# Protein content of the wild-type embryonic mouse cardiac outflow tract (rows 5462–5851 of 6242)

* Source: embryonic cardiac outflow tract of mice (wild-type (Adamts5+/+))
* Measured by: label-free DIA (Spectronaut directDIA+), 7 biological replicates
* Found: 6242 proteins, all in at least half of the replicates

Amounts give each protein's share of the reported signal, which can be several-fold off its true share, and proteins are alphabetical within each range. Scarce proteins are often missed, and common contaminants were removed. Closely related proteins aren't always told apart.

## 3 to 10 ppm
* Tyrosine-protein kinase ABL1 (Abl1) [P00520]
* Acyl-CoA dehydrogenase family member 10 (Acad10) [Q8K370]
* Acyl-CoA dehydrogenase family member 11 (Acad11) [Q80XL6]
* Peroxisomal acyl-coenzyme A oxidase 3 (Acox3) [Q9EPL9]
* Adenosine deaminase (Ada) [P03958]
* Adhesion G protein-coupled receptor A2 (Adgra2) [Q91ZV8]
* Adipocyte enhancer-binding protein 1 (Aebp1) [Q640N1]
* Zinc finger protein AEBP2 (Aebp2) [Q9Z248]
* A-kinase anchor protein 10, mitochondrial (Akap10) [O88845]
* AKT-interacting protein (Aktip) [Q64362]
* Chitobiosyldiphosphodolichol beta-mannosyltransferase (Alg1) [Q921Q3]
* Angiopoietin-2 (Angpt2) [O35608]
* Ankyrin repeat domain-containing protein 49 (Ankrd49) [Q8VE42]
* AP-4 complex subunit epsilon-1 (Ap4e1) [Q80V94]
* AP-4 complex subunit mu-1 (Ap4m1) [Q9JKC7]
* Serine/threonine-protein kinase A-Raf (Araf) [P04627]
* Arf-GAP with Rho-GAP domain, ANK repeat and PH domain-containing protein 3 (Arap3) [Q8R5G7]
* Rho GTPase-activating protein 10 (Arhgap10) [Q6Y5D8]
* Rho GTPase-activating protein 28 (Arhgap28) [Q8BN58]
* Rho GTPase-activating protein 6 (Arhgap6) [O54834]
* Rho guanine nucleotide exchange factor 25 (Arhgef25) [Q9CWR0]
* Rho guanine nucleotide exchange factor 28 (Arhgef28) [P97433]
* ADP-ribosylation factor-like protein 15 (Arl15) [Q8BGR6]
* Phospholipid-transporting ATPase IF (Atp11b) [Q6DFW5]
* Phospholipid-transporting ATPase 11C (Atp11c) [Q9QZW0]
* Attractin (Atrn) [Q9WU60]
* Ataxin-1-like (Atxn1l) [P0C7T6]
* Aurora kinase B (Aurkb) [O70126]
* Late secretory pathway protein AVL9 homolog (Avl9) [Q80U56]
* Tyrosine-protein kinase receptor UFO (Axl) [Q00993]
* Beta-1,3-galactosyltransferase 6 (B3galt6) [Q91Z92]
* Transcription regulator protein BACH1 (Bach1) [P97302]
* BCAS3 microtubule associated cell migration factor (Bcas3) [Q8CCN5]
* Bcl-2-like protein 1 (Bcl2l1) [Q64373]
* Bone morphogenetic protein 1 (Bmp1) [P98063]
* BMP-2-inducible protein kinase (Bmp2k) [Q91Z96]
* Bone morphogenetic protein 7 (Bmp7) [P23359]
* BCL2/adenovirus E1B 19 kDa protein-interacting protein 2 (Bnip2) [O54940]
* Bromodomain-containing protein 2 (Brd2) [Q7JJ13]
* BUD13 homolog (Bud13) [Q8R149]
* Complement C1q subcomponent subunit C (C1qc) [Q02105]
* C2 domain-containing protein 2 (C2cd2) [E9Q3C1]
* Guanine nucleotide exchange factor C9orf72 homolog (C9orf72) [Q6DFW0]
* CDK2-associated and cullin domain-containing protein 1 (Cacul1) [Q8R0X2]
* Calmodulin-regulated spectrin-associated protein 1 (Camsap1) [A2AHC3]
* Calmodulin-regulated spectrin-associated protein 2 (Camsap2) [Q8C1B1]
* Caspase-2 (Casp2) [P29594]
* Caveolin-2 (Cav2) [Q9WVC3]
* Chromobox protein homolog 2 (Cbx2) [P30658]
* Coiled-coil domain-containing protein 127 (Ccdc127) [Q3TC33]
* Cyclin-A2 (Ccna2) [P51943]
* Cyclin-C (Ccnc) [Q62447]
* Cyclin-L2 (Ccnl2) [Q9JJA7]
* Cyclin-T1 (Ccnt1) [Q9QWV9]
* Cyclin-T2 (Ccnt2) [Q7TQK0]
* CD109 antigen (Cd109) [Q8R422]
* Cyclin-dependent kinase 13 (Cdk13) [Q69ZA1]
* Cardiac-enriched FHL2-interacting protein (CEFIP) [D3Z1D3]
* Cell cycle exit and neuronal differentiation protein 1 (Cend1) [Q9JKC6]
* Centrin-2 (Cetn2) [Q9R1K9]
* Cilia- and flagella-associated protein 418 (Cfap418) [Q3UJP5]
* N-chimaerin (Chn1) [Q91V57]
* Chromosome transmission fidelity protein 18 homolog (Chtf18) [Q8BIW9]
* Citron Rho-interacting kinase (Cit) [P49025]
* Chloride intracellular channel protein 5 (Clic5) [Q8BXK9]
* Protein CLN8 (Cln8) [Q9QUK3]
* Lambda-crystallin homolog (Cryl1) [Q99KP3]
* Pro-cathepsin H (Ctsh) [P49935]
* Cytoplasmic tRNA 2-thiolation protein 2 (Ctu2) [Q3U308]
* CUE domain-containing protein 2 (Cuedc2) [Q9CXX9]
* Protein CUSTOS (Custos) [Q3UY34]
* Cytochrome b5 reductase 4 (Cyb5r4) [Q3TDX8]
* 24-hydroxycholesterol 7-alpha-hydroxylase (Cyp39a1) [Q9JKJ9]
* DDB1- and CUL4-associated factor 1 (Dcaf1) [Q80TR8]
* m7GpppN-mRNA hydrolase (Dcp2) [Q9CYC6]
* DCN1-like protein 5 (Dcun1d5) [Q9CXV9]
* DET1- and DDB1-associated protein 1 (Dda1) [Q9D9Z5]
* Probable ATP-dependent RNA helicase DDX10 (Ddx10) [Q80Y44]
* ATP-dependent RNA helicase DDX24 (Ddx24) [Q9ESV0]
* Protein diaphanous homolog 2 (Diaph2) [O70566]
* Dynein axonemal assembly factor 9 (Dnaaf9) [Q7TT23]
* Dynein heavy chain domain-containing protein 1 (Dnhd1) [D3Z2X2]
* Protein DOP1B (Dop1b) [Q3UHQ6]
* Protein DPCD (Dpcd) [Q8BPA8]
* Probable E3 ubiquitin-protein ligase DTX3 (Dtx3) [Q80V91]
* tRNA-dihydrouridine(47) synthase [NAD(P)(+)]-like (Dus3l) [Q91XI1]
* Dual specificity protein phosphatase 12 (Dusp12) [Q9D0T2]
* Endonuclease/exonuclease/phosphatase family domain-containing protein 1 (Eepd1) [Q3TGW2]
* Protein EFR3 homolog A (Efr3a) [Q8BG67]
* Pikachurin (Egflam) [Q4VBE4]
* ETS domain-containing protein Elk-3 (Elk3) [P41971]
* Very long chain fatty acid elongase 1 (Elovl1) [Q9JLJ5]
* Histone acetyltransferase p300 (Ep300) [B2RWS6]
* Ephrin type-A receptor 2 (Epha2) [Q03145]
* Epidermal growth factor receptor kinase substrate 8 (Eps8) [Q08509]
* General transcription and DNA repair factor IIH helicase/translocase subunit XPB (Ercc3) [P49135]
* Estrogen-related receptor gamma (Esrrg) [P62509]
* Splicing factor ESS-2 homolog (Ess2) [O70279]
* Exocyst complex component 6 (Exoc6) [Q8R313]
* 40-kDa huntingtin-associated protein (F8a1) [Q00558]
* Fumarylacetoacetase (Fah) [P35505]
* Glycosaminoglycan xylosylkinase (Fam20b) [Q8VCS3]
* Uncharacterized protein FAM241A (Fam241a) [Q9CZL2]
* Protein FAM32A (Fam32a) [Q9CR80]
* F-box only protein 21 (Fbxo21) [Q8VDH1]
* FYVE, RhoGEF and PH domain-containing protein 5 (Fgd5) [Q80UZ0]
* Flavin-containing monooxygenase 5 (Fmo5) [P97872]
* Forkhead box protein O3 (Foxo3) [Q9WVH4]
* Fizzy-related protein homolog (Fzr1) [Q9R1K5]
* Non-lysosomal glucosylceramidase (Gba2) [Q69ZF3]
* GRIP and coiled-coil domain-containing protein 1 (Gcc1) [Q9D4H2]
* Gem-associated protein 6 (Gemin6) [Q9CX53]
* GH3 domain-containing protein (Ghdc) [Q99J23]
* GRB10-interacting GYF protein 1 (Gigyf1) [Q99MR1]
* DNA replication complex GINS protein SLD5 (Gins4) [Q99LZ3]
* Glucocorticoid modulatory element-binding protein 1 (Gmeb1) [Q9JL60]
* Golgin subfamily A member 1 (Golga1) [Q9CW79]
* Golgi phosphoprotein 3-like (Golph3l) [Q8R088]
* G patch domain-containing protein 1 (Gpatch1) [Q9DBM1]
* G patch domain-containing protein 11 (Gpatch11) [Q3UFS4]
* G patch domain-containing protein 8 (Gpatch8) [A2A6A1]
* Protein GPR107 (Gpr107) [Q8BUV8]
* G-protein coupled receptor-associated sorting protein 1 (Gprasp1) [Q5U4C1]
* GRIP1-associated protein 1 (Gripap1) [Q8VD04]
* Glutathione S-transferase theta-1 (Gstt1) [Q64471]
* GTP-binding protein 2 (Gtpbp2) [Q3UJK4]
* Glucoside xylosyltransferase 2 (Gxylt2) [Q810K9]
* HAUS augmin-like complex subunit 1 (Haus1) [Q8BHX1]
* HAUS augmin-like complex subunit 5 (Haus5) [Q9D786]
* Histone deacetylase 5 (Hdac5) [Q9Z2V6]
* HEAT repeat-containing protein 5B (Heatr5b) [Q8C547]
* Heme-binding protein 2 (Hebp2) [Q9WU63]
* Lymphocyte-specific helicase (Hells) [Q60848]
* Huntingtin-interacting protein 1-related protein (Hip1r) [Q9JKY5]
* Helicase-like transcription factor (Hltf) [Q6PCN7]
* Homeobox-containing protein 1 (Hmbox1) [Q8BJA3]
* SWI/SNF-related matrix-associated actin-dependent regulator of chromatin subfamily E member 1-related (Hmg20b) [Q9Z104]
* Iron-sulfur cluster co-chaperone protein HscB (Hscb) [Q8K3A0]
* Hyccin (Hycc1) [Q6P9N1]
* Intraflagellar transport protein 140 homolog (Ift140) [E9PY46]
* Inhibitor of carbonic anhydrase (Inhca) [Q9DBD0]
* Inositol polyphosphate-4-phosphatase type I A (Inpp4a) [Q9EPW0]
* Integrator complex subunit 14 (Ints14) [Q8R3P6]
* Integrator complex subunit 6 (Ints6) [Q6PCM2]
* IQ calmodulin-binding motif-containing protein 1 (Iqcb1) [Q8BP00]
* Integrin alpha-IIb (Itga2b) [Q9QUM0]
* Integrin alpha-4 (Itga4) [Q00651]
* Inter alpha-trypsin inhibitor, heavy chain 4 (Itih4) [A6X935]
* Inositol 1,4,5-trisphosphate-gated calcium channel ITPR2 (Itpr2) [Q9Z329]
* Junctional cadherin 5-associated protein (Jcad) [Q5DTX6]
* KN motif and ankyrin repeat domain-containing protein 3 (Kank3) [Q9Z1P7]
* Katanin p60 ATPase-containing subunit A-like 1 (Katnal1) [Q8K0T4]
* E3 ubiquitin-protein ligase KCMF1 (Kcmf1) [Q80UY2]
* G protein-activated inward rectifier potassium channel 4 (Kcnj5) [P48545]
* BTB/POZ domain-containing adapter for CUL3-mediated RhoA degradation protein 3 (Kctd10) [Q922M3]
* Lysine-specific demethylase 2B (Kdm2b) [Q6P1G2]
* Lysine-specific demethylase 3A (Kdm3a) [Q6PCM1]
* Kinesin-like protein KIF14 (Kif14) [L0N7N1]
* Kinesin-like protein KIF15 (Kif15) [Q6P9L6]
* Kinesin-like protein KIF20B (Kif20b) [Q80WE4]
* Kinesin-like protein KIF23 (Kif23) [E9Q5G3]
* Kinesin-like protein KIF2C (Kif2c) [Q922S8]
* Kelch-like protein 9 (Klhl9) [Q6ZPT1]
* Small kinetochore-associated protein (Knstrn) [Q9D9Z1]
* Lethal(3)malignant brain tumor-like protein 3 (L3mbtl3) [Q8BLB7]
* Laminin subunit gamma-2 (Lamc2) [Q61092]
* Galectin-3 (Lgals3) [P16110]
* LIM domain kinase 2 (Limk2) [O54785]
* LLGL scribble cell polarity complex component 2 (Llgl2) [Q3TJ91]
* G-protein coupled receptor-associated protein LMBRD2 (Lmbrd2) [Q8C561]
* Lipopolysaccharide-responsive and beige-like anchor protein (Lrba) [Q9ESE1]
* Leucine-rich repeat-containing protein 14 (Lrrc14) [Q8VC16]
* U6 snRNA-associated Sm-like protein LSm1 (Lsm1) [Q8VC85]
* Repressor of RNA polymerase III transcription MAF1 homolog (Maf1) [Q9D0U6]
* Membrane-associated guanylate kinase, WW and PDZ domain-containing protein 3 (Magi3) [Q9EQJ9]
* Mannosyl-oligosaccharide 1,2-alpha-mannosidase IA (Man1a1) [P45700]
* Endoplasmic reticulum mannosyl-oligosaccharide 1,2-alpha-mannosidase (Man1b1) [A2AJ15]
* Epididymis-specific alpha-mannosidase (Man2b2) [O54782]
* Mitogen-activated protein kinase kinase kinase kinase 3 (Map4k3) [Q99JP0]
* Mitogen-activated protein kinase 12 (Mapk12) [O08911]
* C-Jun-amino-terminal kinase-interacting protein 3 (Mapk8ip3) [Q9ESN9]
* Target of rapamycin complex 2 subunit MAPKAP1 (Mapkap1) [Q8BKH7]
* Methyl-CpG-binding domain protein 1 (Mbd1) [Q9Z2E2]
* Acyl-coenzyme A thioesterase MBLAC2 (Mblac2) [Q8BL86]
* Microspherule protein 1 (Mcrs1) [Q99L90]
* Mediator of RNA polymerase II transcription subunit 10 (Med10) [Q9CXU0]
* Mediator of RNA polymerase II transcription subunit 14 (Med14) [A2ABV5]
* Mediator of RNA polymerase II transcription subunit 15 (Med15) [Q924H2]
* Mediator of RNA polymerase II transcription subunit 25 (Med25) [Q8VCB2]
* Mediator of RNA polymerase II transcription subunit 29 (Med29) [Q9DB91]
* eEF1A lysine and N-terminal methyltransferase (Mettl13) [Q91YR5]
* Alpha-1,3-mannosyl-glycoprotein 2-beta-N-acetylglucosaminyltransferase (Mgat1) [P27808]
* Mitochondrial dynamics protein MID51 (Mief1) [Q8BGV8]
* Ubiquitin carboxyl-terminal hydrolase MINDY-2 (Mindy2) [Q6PDI6]
* Molybdenum cofactor biosynthesis protein 1 (Mocs1) [Q5RKZ7]
* M-phase phosphoprotein 6 (Mphosph6) [Q9D1Q1]
* M-phase phosphoprotein 8 (Mphosph8) [Q3TYA6]
* rRNA methyltransferase 3, mitochondrial (Mrm3) [Q5ND52]
* DNA mismatch repair protein Msh3 (Msh3) [P13705]
* Protein MTSS 1 (Mtss1) [Q8R1S4]
* Microsomal triglyceride transfer protein large subunit (Mttp) [O08601]
* Major vault protein (Mvp) [Q9EQK5]
* Myozenin-1 (Myoz1) [Q9JK37]
* N-alpha-acetyltransferase 38, NatC auxiliary subunit (Naa38) [Q9D2U5]
* Nucleus accumbens-associated protein 1 (Nacc1) [Q7TSZ8]
* Condensin-2 complex subunit H2 (Ncaph2) [Q8BSP2]
* Nuclear receptor coactivator 6 (Ncoa6) [Q9JL19]
* Nuclear receptor coactivator 7 (Ncoa7) [Q6DFV7]
* Kinetochore protein NDC80 homolog (Ndc80) [Q9D0F1]
* NFATC2-interacting protein (Nfatc2ip) [O09130]
* Nuclear factor of activated T-cells, cytoplasmic 4 (Nfatc4) [Q8K120]
* 60S ribosomal export protein NMD3 (Nmd3) [Q99L48]
* Nicotinamide/nicotinic acid mononucleotide adenylyltransferase 1 (Nmnat1) [Q9EPA7]
* N-acetylneuraminate lyase (Npl) [Q9DCJ9]
* Histone-lysine N-methyltransferase NSD3 (Nsd3) [Q6P2L6]
* Cancer-related nucleoside-triphosphatase homolog (Ntpcr) [Q9CQA9]
* U8 snoRNA-decapping enzyme (Nudt16) [Q6P3D0]
* Origin recognition complex subunit 4 (Orc4) [O88708]
* Ig heavy chain V region AC38 205.12 (P06330)
* Platelet-activating factor acetylhydrolase 2, cytoplasmic (Pafah2) [Q8VDG7]
* Polyadenylate-binding protein-interacting protein 2 (Paip2) [Q9D6V8]
* Poly(rC)-binding protein 3 (Pcbp3) [P57722]
* Proprotein convertase subtilisin/kexin type 9 (Pcsk9) [Q80W65]
* 3',5'-cyclic-AMP phosphodiesterase 4D (Pde4d) [Q01063]
* Peroxisomal trans-2-enoyl-CoA reductase (Pecr) [Q99MZ7]
* Peroxisomal biogenesis factor 39 (Pex39) [Q9D727]
* E3 SUMO-protein ligase PIAS1 (Pias1) [O88907]
* Phosphoinositide-3-kinase-interacting protein 1 (Pik3ip1) [Q7TMJ8]
* Pirin (Pir) [Q9D711]
* E3 ubiquitin-protein ligase Praja-1 (Pja1) [O55176]
* E3 ubiquitin-protein ligase Praja-2 (Pja2) [Q80U04]
* 1-phosphatidylinositol 4,5-bisphosphate phosphodiesterase epsilon-1 (Plce1) [Q8K4S1]
* Inactive phospholipase C-like protein 2 (Plcl2) [Q8K394]
* Pleckstrin homology domain-containing family A member 1 (Plekha1) [Q8BUL6]
* Pleckstrin homology domain-containing family G member 2 (Plekhg2) [Q6KAU7]
* Phospholipid phosphatase 1 (Plpp1) [Q61469]
* Plexin-A1 (Plxna1) [P70206]
* Plexin-A4 (Plxna4) [Q80UG2]
* Plexin-B1 (Plxnb1) [Q8CJH3]
* Plexin-D1 (Plxnd1) [Q3UH93]
* Arginine/serine-rich protein PNISR (Pnisr) [A2AJT4]
* Calcium-independent phospholipase A2-gamma (Pnpla8) [Q8K1N1]
* DNA-directed RNA polymerase II subunit GRINL1A (Polr2m) [Q6P6I6]
* Protein phosphatase 1E (Ppm1e) [Q80TL0]
* E3 ubiquitin-protein ligase PPP1R11 (Ppp1r11) [Q8K1L5]
* Protein phosphatase PTC7 homolog (Pptc7) [Q6NVE9]
* Inactive tyrosine-protein kinase PRAG1 (Prag1) [Q571I4]
* Protein kinase C beta type (Prkcb) [P68404]
* Protein kinase C eta type (Prkch) [P23298]
* Phosphatidylglycerophosphatase and protein-tyrosine phosphatase 1 (Ptpmt1) [Q66GT5]
* Tyrosine-protein phosphatase non-receptor type 13 (Ptpn13) [Q64512]
* Tyrosine-protein phosphatase non-receptor type 21 (Ptpn21) [Q62136]
* Receptor-type tyrosine-protein phosphatase kappa (Ptprk) [P35822]
* Receptor-type tyrosine-protein phosphatase mu (Ptprm) [P28828]
* PWWP domain-containing DNA repair factor 3A (Pwwp3a) [Q6DID5]
* PWWP domain-containing DNA repair factor 3B (Pwwp3b) [Q4VA55]
* PX domain-containing protein kinase-like protein (Pxk) [Q8BX57]
* UPF0488 protein C8orf33 homolog (Q3U6N9)
* Glutamine and serine-rich protein 1 (Qser1) [A0A338P6K9]
* Ral GTPase-activating protein subunit alpha-1 (Ralgapa1) [Q6GYP7]
* Ras-specific guanine nucleotide-releasing factor RalGPS2 (Ralgps2) [Q9ERD6]
* Ran-binding protein 6 (Ranbp6) [Q8BIV3]
* Ras association domain-containing protein 8 (Rassf8) [Q8CJ96]
* Probable RNA-binding protein 19 (Rbm19) [Q8R3C6]
* RCC1 and BTB domain-containing protein 2 (Rcbtb2) [Q99LJ7]
* REST corepressor 2 (Rcor2) [Q8C796]
* Retinol dehydrogenase 10 (Rdh10) [Q8VCH7]
* ATP-dependent DNA helicase Q1 (Recql) [Q9Z129]
* Receptor expression-enhancing protein 1 (Reep1) [Q8BGH4]
* Reticulophagy regulator 2 (Retreg2) [Q6NS82]
* Reticulophagy regulator 3 (Retreg3) [Q9CQV4]
* Man(5)GlcNAc(2)-PP-dolichol translocation protein RFT1 (Rft1) [Q8C3B8]
* MHC class II regulatory factor RFX1 (Rfx1) [P48377]
* Regulator of G-protein signaling 12 (Rgs12) [Q8CGE9]
* E3 ubiquitin-protein ligase RING1 (Ring1) [O35730]
* RAD50-interacting protein 1 (Rint1) [Q8BZ36]
* Rho-related GTP-binding protein RhoE (Rnd3) [P61588]
* E3 ubiquitin-protein ligase RNF170 (Rnf170) [Q8CBG9]
* Protein XRP2 (Rp2) [Q9EPK2]
* Ribosome production factor 1 (Rpf1) [Q7TND5]
* Pseudouridylate synthase RPUSD2 (Rpusd2) [Q149F1]
* Ribosomal RNA processing protein 36 homolog (Rrp36) [Q3UFY0]
* S-adenosylmethionine sensor upstream of mTORC1 (Samtor) [Q8BXK4]
* Thialysine N-epsilon-acetyltransferase (Sat2) [Q6P8J2]
* Polycomb protein SCMH1 (Scmh1) [Q8K214]
* Protein SCO2 homolog, mitochondrial (Sco2) [Q8VCL2]
* Succinate dehydrogenase assembly factor 2, mitochondrial (Sdhaf2) [Q8C6I2]
* Vesicle-trafficking protein SEC22a (Sec22a) [Q8BH47]
* Selenide, water dikinase 2 (Sephs2) [P97364]
* Serine/threonine-protein kinase Sgk3 (Sgk3) [Q9ERE3]
* SH2B adapter protein 1 (Sh2b1) [Q91ZM2]
* SH3 and PX domain-containing protein 2A (Sh3pxd2a) [O89032]
* Protein Shroom3 (Shroom3) [Q9QXN0]
* NAD-dependent protein deacetylase sirtuin-1 (Sirt1) [Q923E4]
* Mitochondrial glutathione transporter SLC25A40 (Slc25a40) [Q8BGP6]
* Mitochondrial outer membrane protein SLC25A46 (Slc25a46) [Q9CQS4]
* Long-chain fatty acid transport protein 1 (Slc27a1) [Q60714]
* Long-chain fatty acid transport protein 3 (Slc27a3) [O88561]
* Zinc transporter 6 (Slc30a6) [Q8BJM5]
* Solute carrier family 35 member F6 (Slc35f6) [Q8VE96]
* Sodium bicarbonate cotransporter 3 (Slc4a7) [Q8BTY2]
* SWI/SNF-related matrix-associated actin-dependent regulator of chromatin subfamily A-like protein 1 (Smarcal1) [Q8BJL0]
* Structural maintenance of chromosomes protein 6 (Smc6) [Q924W5]
* Nonsense-mediated mRNA decay factor SMG9 (Smg9) [Q9DB90]
* SPARC-related modular calcium-binding protein 2 (Smoc2) [Q8CD91]
* E3 ubiquitin-protein ligase SMURF2 (Smurf2) [A2A5Z6]
* Synaptosomal-associated protein 29 (Snap29) [Q9ERB0]
* Smad nuclear-interacting protein 1 (Snip1) [Q8BIZ6]
* Snurportin-1 (Snupn) [Q80W37]
* Sorting nexin-15 (Snx15) [Q91WE1]
* Sorting nexin-24 (Snx24) [Q9CRB0]
* Sorting nexin-33 (Snx33) [Q4VAA7]
* Son of sevenless homolog 1 (Sos1) [Q62245]
* Spatacsin (Spg11) [Q3UHA3]
* Steroid receptor RNA activator 1 (Sra1) [Q80VJ2]
* Signal transducer and transcription activator 6 (Stat6) [P52633]
* Stromal interaction molecule 2 (Stim2) [P83093]
* Serine/threonine-protein kinase STK11 (Stk11) [Q9WTK7]
* Serine/threonine-protein kinase 4 (Stk4) [Q9JI11]
* SURP and G-patch domain-containing protein 1 (Sugp1) [Q8CH02]
* Serine/threonine-protein kinase TAO2 (Taok2) [Q6ZQ29]
* Protein TASOR 2 (Tasor2) [Q5DTT3]
* TBC1 domain family member 13 (Tbc1d13) [Q8R3D1]
* TBC1 domain family member 25 (Tbc1d25) [A1A5B6]
* Tubulin-specific chaperone cofactor E-like protein (Tbcel) [Q8C5W3]
* Transcription factor 12 (Tcf12) [Q61286]
* Transcription elongation factor, mitochondrial (Tefm) [Q5SSK3]
* Telomere length regulation protein TEL2 homolog (Telo2) [Q9DC40]
* Teneurin-4 (Tenm4) [Q3UHK6]
* Alpha-globin transcription factor CP2 (Tfcp2) [Q9ERA0]
* tRNA (32-2'-O)-methyltransferase regulator THADA (Thada) [A8C756]
* Thrombospondin type-1 domain-containing protein 4 (Thsd4) [Q3UTY6]
* Thiamine-triphosphatase (Thtpa) [Q8JZL3]
* TIMELESS-interacting protein (Tipin) [Q91WA1]
* Transmembrane 6 superfamily member 1 (Tm6sf1) [P58749]
* Transmembrane protein 108 (Tmem108) [Q8BHE4]
* Transmembrane protein 184B (Tmem184b) [Q8BG09]
* Transmembrane protein 209 (Tmem209) [Q8BRG8]
* Membralin (Tmem259) [Q8CIV2]
* Transmembrane protein 9B (Tmem9b) [Q9JJR8]
* Target of EGR1 protein 1 (Toe1) [Q9D2E2]
* Torsin-2A (Tor2a) [Q8R1J9]
* TOX high mobility group box family member 3 (Tox3) [Q80W03]
* Trafficking protein particle complex subunit 10 (Trappc10) [Q3TLI0]
* Zinc finger protein RFP (Trim27) [Q62158]
* E3 ubiquitin-protein ligase TRIM56 (Trim56) [Q80VI1]
* Tripartite motif-containing protein 72 (Trim72) [Q1XH17]
* Mitochondrial tRNA-specific 2-thiouridylase 1 (Trmu) [Q9DAT5]
* Tumor protein p53-inducible protein 11 (Trp53i11) [Q4QQM4]
* Hamartin (Tsc1) [Q9EP53]
* Thiosulfate sulfurtransferase/rhodanese-like domain-containing protein 3 (Tstd3) [Q9D0B5]
* E3 ubiquitin-protein ligase TTC3 (Ttc3) [O88196]
* Tetratricopeptide repeat protein 4 (Ttc4) [Q8R3H9]
* Speckle targeted PIP5K1A-regulated poly(A) polymerase (Tut1) [Q8R3F9]
* Ubiquitin-associated and SH3 domain-containing protein B (Ubash3b) [Q8BGG7]
* Ubiquitin-conjugating enzyme E2 Q1 (Ube2q1) [Q7TSS2]
* Protein unc-13 homolog B (Unc13b) [Q9Z1N9]
* Uracil-DNA glycosylase (Ung) [P97931]
* Nucleolar pre-ribosomal-associated protein 1 (Urb1) [Q571H0]
* Up-regulator of cell proliferation (Urgcp) [Q5NCI0]
* Upstream stimulatory factor 2 (Usf2) [Q64705]
* UV radiation resistance-associated protein (Uvrag) [Q8K245]
* Very low-density lipoprotein receptor (Vldlr) [P98156]
* Pantetheinase (Vnn1) [Q9Z0K8]
* Serine/threonine-protein kinase VRK2 (Vrk2) [Q8BN21]
* WD repeat-containing protein 47 (Wdr47) [Q8CGF6]
* GATOR2 complex protein WDR59 (Wdr59) [Q8C0M0]
* WD repeat-containing protein 76 (Wdr76) [A6PWY4]
* WD repeat-containing protein 89 (Wdr89) [Q9D0R9]
* WD repeat-containing protein 91 (Wdr91) [Q7TMQ7]
* NEDD4-like E3 ubiquitin-protein ligase WWP2 (Wwp2) [Q9DBH0]
* DNA repair protein complementing XP-C cells homolog (Xpc) [P51612]
* Solute carrier family 53 member 1 (Xpr1) [Q9Z0U0]
* Xylosyltransferase 2 (Xylt2) [Q9EPL0]
* 3'-5' RNA helicase YTHDC2 (Ythdc2) [B2RR83]
* Protein zer-1 homolog (Zer1) [Q80ZJ6]
* AN1-type zinc finger protein 5 (Zfand5) [O88878]
* Zinc finger protein 37 (Zfp37) [P17141]
* Zinc finger FYVE domain-containing protein 16 (Zfyve16) [Q80U44]
* Zinc finger CCCH-type with G patch domain-containing protein (Zgpat) [Q8VDM1]
* Zinc finger MYND domain-containing protein 11 (Zmynd11) [Q8R5C8]
* Zinc finger protein 280C (Znf280c) [Q6P3Y5]
* Zinc finger protein 281 (Znf281) [Q99LI5]
* Zinc finger protein 318 (Znf318) [Q99PP2]
* E3 ubiquitin-protein ligase ZNF598 (Znf598) [Q80YR4]
* Zinc finger protein 618 (Znf618) [Q80YY7]
* Zinc finger protein 740 (Znf740) [Q6NZQ6]
* NFX1-type zinc finger-containing protein 1 (Znfx1) [Q8R151]
* Zinc finger SWIM domain-containing protein 8 (Zswim8) [Q3UHH1]
* Protein zwilch homolog (Zwilch) [Q8R060]